**Rattus norvegicus Eri1 3'-5' exoribonuclease 1**

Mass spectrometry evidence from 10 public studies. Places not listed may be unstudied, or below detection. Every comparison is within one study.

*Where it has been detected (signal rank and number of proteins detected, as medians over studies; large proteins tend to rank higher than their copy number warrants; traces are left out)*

INS-1 cells; no. 1900 of 5000 (1 study)
INS-1 832/13 cells; no. 1800 of 3200 (1 study)
thymus; no. 2000 of 3800 (1 study)
heart primordium; no. 2800 of 7200 (1 study)
primitive heart tube; no. 3100 of 7100 (1 study)
astrocytes; no. 2300 of 3700 (1 study)
R28 cells; no. 2600 of 4200 (1 study)
INS-1E cells; no. 4400 of 10000 (1 study)
cultured neuronal cells; no. 3700 of 6300 (1 study)
NR8383 cells; no. 3900 of 6000 (1 study)
cardiomyocytes; no. 3800 of 5500 (1 study)

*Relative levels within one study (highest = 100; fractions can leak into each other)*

fractions of INS-1E cells: membranes 100, nucleus 67, whole 51, cytoplasm 50

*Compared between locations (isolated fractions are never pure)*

membrane fraction vs total lysate, in Rattus norvegicus INS-1E cells: 1.5x higher (n=3)